Proteins of the isolated stratum corneum from adult Xenopus tropicalis skin

The epidermis of adult western clawed frog skin was peeled from the dermis after dispase treatment. Its remaining living cell layers were then digested away with trypsin, leaving the dead, cornified outer layer (stratum corneum). Proteins were cut with the protease GluC, which cleaves after aspartate and glutamate, rather than trypsin. This makes peptides detectable from the amphibian epidermal differentiation cluster (AEDC) proteins, which have few lysines or arginines. The reference proteome was supplemented with hand-annotated AEDC sequences.

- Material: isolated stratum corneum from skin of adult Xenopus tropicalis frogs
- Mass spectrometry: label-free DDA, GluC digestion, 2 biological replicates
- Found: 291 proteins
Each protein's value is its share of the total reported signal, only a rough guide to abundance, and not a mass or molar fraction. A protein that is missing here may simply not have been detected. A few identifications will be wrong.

rank	gene	description	share (%)	seen_in
1	krt53	uncharacterized protein LOC100158585	20	2/2
2	krt78.9	keratin 78, gene 9	9.6	2/2
3	LOC116412020	uncharacterized protein LOC116412020	8.2	2/2
4	krt57	keratin-3, type I cytoskeletal 51 kDa-like	5.9	2/2
5	pof1b	protein POF1B isoform X1	5.8	2/2
6	ppl	periplakin isoform X1	4.8	2/2
7	krt78.7	keratin 78, gene 7	4.3	2/2
8	krt12.6	keratin, type I cytoskeletal 47 kDa isoform X1	3.8	2/2
9	krt78.2	keratin, type II cytoskeletal	3	2/2
10	evpl	envoplakin	2.4	2/2
11	dsg1	desmoglein-3	2.3	2/2
12	LOC116407951	keratin-3, type I cytoskeletal 51 kDa-like	2.3	2/2
13	LOC116406777	protein S100-A13-like	1.6	2/2
14	cirbp	Cold-inducible RNA-binding protein	0.9	2/2
15	lmna	lamin isoform X1	0.86	2/2
16	LOC100488897	ovostatin	0.78	2/2
17	h2bc11	H2B clustered histone 11	0.71	2/2
18	LOC100493774	myosin-10 isoform X1	0.66	2/2
19	anp32b	Acidic leucine-rich nuclear phosphoprotein 32 family member B	0.65	2/2
20	ahnak2	titin	0.6	2/2
21	msn	moesin isoform X1	0.37	2/2
22	myh9	myosin-9 isoform X1	0.34	2/2
23	znf185	zinc finger protein 185 isoform X9	0.33	2/2
24	ahnak	neuroblast differentiation-associated protein AHNAK isoform X22	0.33	2/2
25	krt55	keratin 55	0.33	2/2
26	sptan1	spectrin alpha chain, non-erythrocytic 1 isoform X4	0.31	2/2
27	atp5if1	ATPase inhibitor, mitochondrial	0.25	2/2
28	anp32e	acidic leucine-rich nuclear phosphoprotein 32 family member E	0.23	2/2
29	cnbp	cellular nucleic acid-binding protein isoform X1	0.22	2/2
30	tpm4	tropomyosin alpha-4 chain isoform X1	0.21	2/2
31	plec	plectin isoform X1	0.21	2/2
32	psme1	proteasome activator complex subunit 1	0.21	2/2
33	pkp1	plakophilin-1	0.2	2/2
34	LOC116406930	trichohyalin-like isoform X1	0.2	2/2
35	ldhb	L-lactate dehydrogenase B chain	0.19	1/2
36	prdx1	peroxiredoxin-1 isoform X1	0.19	2/2
37	dstn	destrin	0.18	2/2
38	actr3	actin-related protein 3	0.17	2/2
39	epcam	epithelial cell adhesion molecule precursor	0.17	2/2
40	LOC101735205	uncharacterized protein LOC101735205	0.17	2/2
41	ezr	ezrin	0.16	2/2
42	hspa8	heat shock cognate 71 kDa protein	0.16	2/2
43	jup	junction plakoglobin	0.16	2/2
44	dld	dihydrolipoyl dehydrogenase, mitochondrial	0.16	2/2
45	gatd3ala	uncharacterized protein LOC100145051 isoform X1	0.15	2/2
46	dnajb1	dnaJ homolog subfamily B member 1	0.15	2/2
47	clip1	CAP-Gly domain-containing linker protein 1 isoform X10	0.15	2/2
48	anp32a	acidic leucine-rich nuclear phosphoprotein 32 family member A	0.14	2/2
49	lmnb2	lamin-B2	0.14	2/2
50	LOC100488099	NADP-dependent alcohol dehydrogenase	0.14	2/2
51	XB5723376	putative mediator of RNA polymerase II transcription subunit 26	0.14	2/2
52	aars1	alanine--tRNA ligase, cytoplasmic isoform X1	0.13	2/2
53	nipsnap2	protein NipSnap homolog 2	0.13	2/2
54	anxa1	annexin A1 gene 1 isoform X1	0.13	2/2
55	actn4	alpha-actinin-4 isoform X2	0.13	2/2
56	cgn	Cingulin	0.13	2/2
57	tom1	target of Myb protein 1	0.13	2/2
58	krt19	keratin 19 isoform X1	0.12	2/2
59	lmnb1	lamin-B1	0.12	2/2
60	Xt-aedc9		0.12	2/2
61	cast	calpastatin isoform X1	0.11	2/2
62	sptbn2	spectrin beta chain, non-erythrocytic 2 isoform X3	0.11	2/2
63	flnb	filamin-B isoform X1	0.11	2/2
64	aldoa	fructose-bisphosphate aldolase A isoform X1	0.11	1/2
65	st13	hsc70-interacting protein	0.11	1/2
66	mdh1	Malate dehydrogenase, cytoplasmic	0.11	2/2
67	aco2	aconitate hydratase, mitochondrial	0.1	2/2
68	npm1	nucleophosmin	0.1	2/2
69	p4hb	protein disulfide-isomerase precursor	0.1	2/2
70	calm1	calmodulin	0.1	2/2
71	eno1	enolase 1 isoform X2	0.1	2/2
72	tpm1	tropomyosin alpha-1 chain isoform X12	0.1	2/2
73	palm3	paralemmin-3 isoform X2	0.097	2/2
74	LOC100487426	ovostatin-like isoform X1	0.097	2/2
75	rps12	40S ribosomal protein S12	0.096	2/2
76	cttn	src substrate cortactin isoform X1	0.095	2/2
77	s100a10	S100 calcium binding protein A10	0.094	2/2
78	flna	filamin-A	0.094	2/2
79	hspa2	heat shock-related 70 kDa protein 2	0.093	2/2
80	ywhaq	14-3-3 protein theta	0.09	2/2
81	LOC100488106	peptidyl-prolyl cis-trans isomerase	0.089	2/2
82	selenbp1	Methanethiol oxidase	0.088	2/2
83	cd2ap	CD2-associated protein	0.086	2/2
84	dpp3	dipeptidyl peptidase 3	0.086	2/2
85	eef2	elongation factor 2	0.085	2/2
86	stip1	stress-induced-phosphoprotein 1	0.084	2/2
87	iqgap1	ras GTPase-activating-like protein IQGAP1	0.082	2/2
88	anxa2	annexin A2	0.078	2/2
89	nap1l1	Nucleosome assembly protein 1-like 1	0.076	2/2
90	anxa1.3	annexin A1 gene 3	0.073	2/2
91	tgm3l.8	protein-glutamine gamma-glutamyltransferase E	0.071	2/2
92	phactr4	phosphatase and actin regulator 4 isoform X1	0.07	2/2
93	hmgb2	high mobility group protein B2	0.069	2/2
94	mvp	major vault protein isoform X1	0.069	2/2
95	scel	sciellin isoform X1	0.068	2/2
96	psma5	proteasome subunit alpha type-5	0.068	2/2
97	psmc1	26S protease regulatory subunit 4	0.065	2/2
98	nmt1	glycylpeptide N-tetradecanoyltransferase 1	0.063	2/2
99	tln1	talin-1 isoform X1	0.061	1/2
100	gpi	glucose-6-phosphate isomerase	0.06	2/2
101	pdia3	protein disulfide-isomerase A3 precursor	0.059	2/2
102	pgk1	phosphoglycerate kinase 1	0.058	2/2
103	cluh	clustered mitochondria protein homolog isoform X1	0.058	2/2
104	arpc2	actin-related protein 2/3 complex subunit 2	0.057	2/2
105	aox1	aldehyde oxidase 1	0.057	2/2
106	ktn1	kinectin isoform X2	0.056	2/2
107	vars1	valine--tRNA ligase	0.056	2/2
108	eea1	early endosome antigen 1 isoform X1	0.054	2/2
109	sh3bgrl3	SH3 domain-binding glutamic acid-rich-like protein 3	0.054	2/2
110	ckap4	cytoskeleton-associated protein 4	0.052	2/2
111	txndc5	thioredoxin domain-containing protein 5 precursor	0.051	2/2
112	map4	uncharacterized protein map4 isoform X1	0.051	2/2
113	ahnak3	neuroblast differentiation-associated protein AHNAK	0.05	2/2
114	krt7	keratin, type II cytoskeletal	0.05	2/2
115	golga4	golgin subfamily A member 4 isoform X1	0.05	2/2
116	cand1	cullin-associated NEDD8-dissociated protein 1	0.05	2/2
117	acsl3	long-chain-fatty-acid--CoA ligase 3	0.049	2/2
118	krt23	keratin, type I cytoskeletal 19	0.048	2/2
119	set	protein SET isoform X1	0.047	2/2
120	got2	Aspartate aminotransferase, mitochondrial	0.047	2/2
121	tpt1	Translationally-controlled tumor protein homolog	0.047	2/2
122	dsc3	desmocollin 3 precursor	0.045	2/2
123	ctsc	dipeptidyl peptidase 1 isoform X1	0.044	2/2
124	nrdc	nardilysin	0.043	2/2
125	LOC100487636	chymotrypsin inhibitor Ani s 6	0.043	2/2
126	ppp2ca	serine/threonine-protein phosphatase 2A catalytic subunit alpha isoform	0.043	2/2
127	tgm1	protein-glutamine gamma-glutamyltransferase K	0.042	2/2
128	atp5f1c	ATP synthase subunit gamma, mitochondrial	0.041	2/2
129	atp5f1b	ATP synthase subunit beta, mitochondrial	0.041	2/2
130	hspa4	heat shock 70 kDa protein 4	0.04	2/2
131	chmp3	charged multivesicular body protein 3 isoform X4	0.04	2/2
132	psmc4	26S protease regulatory subunit 6B	0.038	2/2
133	adrm1	Proteasomal ubiquitin receptor ADRM1	0.037	2/2
134	tpi1	Triosephosphate isomerase	0.037	2/2
135	LOC116412458	uncharacterized protein LOC116412458	0.037	2/2
136	MGC75752	uncharacterized protein LOC394820	0.037	1/2
137	gripap1	GRIP1-associated protein 1 isoform X1	0.034	2/2
138	krt61	keratin 61	0.033	2/2
139	nccrp1	uncharacterized protein nccrp1 isoform X1	0.032	2/2
140	LOC101732696	xenoxin-1 isoform X1	0.032	1/2
141	atp2a2	sarcoplasmic/endoplasmic reticulum calcium ATPase 2 isoform X2	0.031	2/2
142	ncl	nucleolin	0.031	2/2
143	immt	MICOS complex subunit MIC60 isoform X1	0.031	2/2
144	vcp	Transitional endoplasmic reticulum ATPase	0.031	2/2
145	pa2g4	proliferation-associated protein 2G4	0.03	2/2
146	gpt	alanine aminotransferase 2 isoform X3	0.03	2/2
147	LOC100498542	alpha-tectorin-like	0.03	1/2
148	atp1a1	sodium/potassium-transporting ATPase subunit alpha-1	0.029	1/2
149	vwa5a.2	von Willebrand factor A domain containing 5A, gene 2 isoform X1	0.029	1/2
150	sod1	Superoxide dismutase [Cu-Zn]	0.029	2/2
151	glud1	glutamate dehydrogenase 1, mitochondrial	0.028	1/2
152	adar	double-stranded RNA-specific adenosine deaminase isoform X1	0.028	2/2
153	trim29	tripartite motif-containing protein 29 isoform X1	0.027	2/2
154	LOC116406950	uncharacterized protein LOC116406950	0.027	2/2
155	flot1	flotillin-1	0.026	2/2
156	snrnp200	U5 small nuclear ribonucleoprotein 200 kDa helicase	0.025	2/2
157	hadha	trifunctional enzyme subunit alpha, mitochondrial	0.025	2/2
158	capn1	calpain-1 catalytic subunit	0.023	2/2
159	ptpn11	tyrosine-protein phosphatase non-receptor type 11 isoform X1	0.023	2/2
160	sbds	Ribosome maturation protein SBDS	0.023	2/2
161	hspa1b	heat shock 70 kDa protein	0.022	2/2
162	atp6v1g1	V-type proton ATPase subunit G 1	0.022	2/2
163	thrap3	thyroid hormone receptor-associated protein 3 isoform X1	0.022	2/2
164	mapk1	mitogen-activated protein kinase 1	0.021	2/2
165	slk	STE20-like serine/threonine-protein kinase isoform X1	0.021	2/2
166	alb	albumin precursor	0.02	2/2
167	scrib	protein scribble homolog isoform X1	0.02	1/2
168	slc6a14.2	sodium- and chloride-dependent neutral and basic amino acid transporter B(0+)	0.02	2/2
169	nhsl3	uncharacterized protein KIAA1522 homolog isoform X1	0.02	2/2
170	bcap31	B-cell receptor-associated protein 31	0.02	2/2
171	eps15	epidermal growth factor receptor substrate 15	0.02	2/2
172	creb1	cyclic AMP-responsive element-binding protein 1	0.019	2/2
173	dynll1	dynein light chain 1, cytoplasmic	0.019	1/2
174	tacc2	transforming acidic coiled-coil-containing protein 2 isoform X1	0.019	2/2
175	eif3j	Eukaryotic translation initiation factor 3 subunit J	0.019	2/2
176	tjp1	tight junction protein ZO-1 isoform X1	0.019	2/2
177	gars1	glycine--tRNA ligase	0.019	1/2
178	lrrc20	leucine-rich repeat-containing protein 20	0.018	1/2
179	actr2	Actin-related protein 2	0.018	2/2
180	psmc6	26S protease regulatory subunit 10B	0.018	1/2
181	c1qbp	complement component 1 Q subcomponent-binding protein, mitochondrial	0.018	2/2
182	acin1	apoptotic chromatin condensation inducer in the nucleus	0.017	2/2
183	stk39	STE20/SPS1-related proline-alanine-rich protein kinase	0.017	2/2
184	lima1	LIM domain and actin-binding protein 1	0.017	2/2
185	psma3	proteasome subunit alpha type-3	0.017	2/2
186	sf3b2	splicing factor 3B subunit 2	0.017	2/2
187	LOC116412419	uncharacterized transmembrane protein DDB_G0289901-like	0.017	2/2
188	hcfc1	host cell factor 1 isoform X1	0.016	2/2
189	dbnl	drebrin-like protein	0.016	2/2
190	gapvd1	GTPase-activating protein and VPS9 domain-containing protein 1 isoform X1	0.016	2/2
191	akap9	A-kinase anchor protein 9 isoform X1	0.016	2/2
192	c2h1orf116	specifically androgen-regulated gene protein isoform X1	0.016	2/2
193	krt50	keratin-3, type I cytoskeletal 51 kDa	0.015	2/2
194	krt17	keratin, type I cytoskeletal 19	0.015	2/2
195	stmn1	stathmin isoform X1	0.015	2/2
196	pgm3	phosphoacetylglucosamine mutase isoform X1	0.015	2/2
197	huwe1	E3 ubiquitin-protein ligase HUWE1 isoform X1	0.015	2/2
198	naca	nascent polypeptide-associated complex subunit alpha isoform X1	0.015	1/2
199	pbxip1	pre-B-cell leukemia transcription factor-interacting protein 1 isoform X1	0.015	1/2
200	krt18	Keratin, type I cytoskeletal 18	0.015	1/2
201	krt78.6	keratin, type II cytoskeletal I	0.015	2/2
202	ftmt	ferritin heavy chain	0.014	2/2
203	ccdc6	coiled-coil domain-containing protein 6	0.014	2/2
204	usp5	ubiquitin carboxyl-terminal hydrolase 5 isoform X1	0.014	1/2
205	slmap	sarcolemmal membrane-associated protein isoform X1	0.014	2/2
206	ywhab	14-3-3 protein beta/alpha	0.014	1/2
207	krt9.2	keratin, type I cytoskeletal 16	0.013	1/2
208	gapdh	glyceraldehyde-3-phosphate dehydrogenase isoform X1	0.013	2/2
209	smc3	structural maintenance of chromosomes protein 3	0.013	2/2
210	pitpnbl	phosphatidylinositol transfer protein, beta	0.013	1/2
211	csdc2	cold shock domain-containing protein C2	0.013	2/2
212	arfip1	arfaptin-1 isoform X2	0.013	2/2
213	map7d2	MAP7 domain-containing protein 2 isoform X1	0.012	2/2
214	mtmr6	myotubularin-related protein 6	0.012	1/2
215	smc1a	structural maintenance of chromosomes protein 1A	0.012	2/2
216	lrba	lipopolysaccharide-responsive and beige-like anchor protein	0.012	2/2
217	ephx2	bifunctional epoxide hydrolase 2	0.012	2/2
218	vbp1	prefoldin subunit 3	0.011	2/2
219	flot2	flotillin-2	0.011	2/2
220	kif5b	kinesin-1 heavy chain	0.011	2/2
221	ptges3	prostaglandin E synthase 3	0.011	1/2
222	etfb	electron transfer flavoprotein subunit beta	0.011	2/2
223	arhgdig	rho GDP-dissociation inhibitor 3 isoform X1	0.01	2/2
224	atad3	ATPase family AAA domain-containing protein 3	0.01	2/2
225	map2k1	dual specificity mitogen-activated protein kinase kinase 1	0.01	1/2
226	lgals3	galectin-3	0.01	2/2
227	tpm3	uncharacterized protein LOC394917 isoform X2	0.0099	1/2
228	uso1	general vesicular transport factor p115 isoform X1	0.0098	2/2
229	hsp90ab1	heat shock protein HSP 90-beta	0.0096	1/2
230	capn2	calpain-2 catalytic subunit isoform X1	0.0095	2/2
231	ccer2	coiled-coil domain-containing glutamate-rich protein 2	0.0095	2/2
232	itgb4	integrin beta-4 isoform X1	0.0091	1/2
233	eppk1	epiplakin isoform X2	0.0089	2/2
234	sars1	serine--tRNA ligase, cytoplasmic	0.0086	1/2
235	pfdn2	prefoldin subunit 2	0.0084	1/2
236	tgm3l.7	protein-glutamine gamma-glutamyltransferase E	0.0082	1/2
237	wnk1	serine/threonine-protein kinase WNK1 isoform X1	0.0078	1/2
238	ahcy	adenosylhomocysteinase	0.0078	2/2
239	rpl32	ribosomal protein L32	0.0074	1/2
240	sdf2l1	stromal cell-derived factor 2-like protein 1 precursor	0.0073	1/2
241	hsp90b1	endoplasmin precursor	0.0072	2/2
242	uba5	Ubiquitin-like modifier-activating enzyme 5	0.0072	1/2
243	tjp2	tight junction protein ZO-2 isoform X1	0.0071	1/2
244	tsc22d2	TSC22 domain family protein 2 isoform X1	0.0068	2/2
245	hsp70	heat shock 70kDa protein	0.0066	2/2
246	wtap	Pre-mRNA-splicing regulator WTAP	0.0065	1/2
247	itsn2	intersectin-2 isoform X1	0.0065	2/2
248	rpl36	Large ribosomal subunit protein eL36	0.0064	1/2
249	anxa11	annexin A11 isoform X1	0.0061	2/2
250	dynll2	dynein light chain 2, cytoplasmic isoform X1	0.0058	1/2
251	cdc5l	cell division cycle 5-like protein	0.0057	2/2
252	uba1	ubiquitin-like modifier-activating enzyme 1	0.0055	1/2
253	epb41l5	band 4.1-like protein 5	0.0053	1/2
254	tkt	transketolase	0.0053	1/2
255	ubxn1	UBX domain-containing protein 1	0.005	1/2
256	psmc5	26S protease regulatory subunit 8	0.0049	1/2
257	krt80	keratin 80, type II	0.0049	1/2
258	uqcrc1	cytochrome b-c1 complex subunit 1, mitochondrial	0.0049	1/2
259	fkbp4	peptidyl-prolyl cis-trans isomerase FKBP4	0.0048	2/2
260	s100a11	S100 calcium binding protein A11	0.0047	1/2
261	eif5a	eukaryotic translation initiation factor 5A-2 isoform X1	0.0046	2/2
262	hspd1	60 kDa heat shock protein, mitochondrial	0.0045	2/2
263	hmgb1	high mobility group protein B1	0.0045	1/2
264	copb2	coatomer subunit beta'	0.0045	1/2
265	kars1	lysine--tRNA ligase isoform X1	0.0044	1/2
266	macroh2a2	H2A histone family, member Y	0.0041	1/2
267	ddah1	N(G),N(G)-dimethylarginine dimethylaminohydrolase 1 isoform X1	0.004	1/2
268	pls3	plastin-3	0.0039	1/2
269	cct5	T-complex protein 1 subunit epsilon	0.0037	1/2
270	epb41l1	band 4.1-like protein 1 isoform X1	0.0037	1/2
271	lrrfip1	leucine-rich repeat flightless-interacting protein 1 isoform X1	0.0036	1/2
272	sfpq	splicing factor, proline- and glutamine-rich	0.0036	1/2
273	ywhaz	14-3-3 protein zeta	0.0036	1/2
274	cndp2	cytosolic non-specific dipeptidase	0.0032	1/2
275	hspa5	endoplasmic reticulum chaperone BiP	0.0031	1/2
276	tpr	nucleoprotein TPR	0.0031	1/2
277	dst	dystonin isoform X29	0.003	1/2
278	cald1	caldesmon isoform X1	0.003	1/2
279	aldob	fructose-bisphosphate aldolase B	0.003	1/2
280	tgm7	protein-glutamine gamma-glutamyltransferase E-like isoform X1	0.0029	1/2
281	tubb4a	tubulin beta-4A chain	0.0026	1/2
282	uaca	uveal autoantigen with coiled-coil domains and ankyrin repeats isoform X1	0.0026	1/2
283	LOC108645390	uncharacterized protein LOC108645390 isoform X1	0.0026	1/2
284	Xt-aedc2		0.0024	1/2
285	hip1r	huntingtin-interacting protein 1-related protein isoform X1	0.0024	1/2
286	klc4	uncharacterized protein LOC100216226	0.0021	1/2
287	pla2g4d	cytosolic phospholipase A2 delta isoform X2	0.002	2/2
288	serpinb4	leukocyte elastase inhibitor isoform X1	0.0012	1/2
289	eef1d	elongation factor 1-delta isoform X1	0.0011	1/2
290	tubb4b	tubulin beta 4B class IVb isoform X1	0.00098	1/2
291	hexim1	protein HEXIM1	0.00051	1/2

The list is led by keratins, including several keratin 78 genes, together with the plakins periplakin and envoplakin, POF1B and desmoglein. These are typical structural and cornified-envelope components of a cornified epithelium. The AEDC protein Aedc2 is detected but only at a very small share (0.0024%), and nuclear proteins such as histones and lamins point to some leftover nuclear material in the cornified cells.